**MSMEG_5634, Toxin, Mycolicibacterium smegmatis**

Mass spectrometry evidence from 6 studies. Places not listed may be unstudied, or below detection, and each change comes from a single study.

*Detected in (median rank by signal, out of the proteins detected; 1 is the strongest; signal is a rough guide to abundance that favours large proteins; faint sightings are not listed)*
- cultured cells; #670 of 3200 (6 studies, 510 to 1500)

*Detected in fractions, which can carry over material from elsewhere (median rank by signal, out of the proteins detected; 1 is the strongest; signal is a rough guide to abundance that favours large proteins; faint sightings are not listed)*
- cultured cells, ribosomes; #290 of 3100 (1 study)

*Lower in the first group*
- ΔaltRP deletion vs ΔaltRP complemented with the altRP operon, zinc-limited, in cell lysates of Mycolicibacterium smegmatis mc2155 cultured in Sauton's medium without zinc supplementation: 2.4-fold (n=5)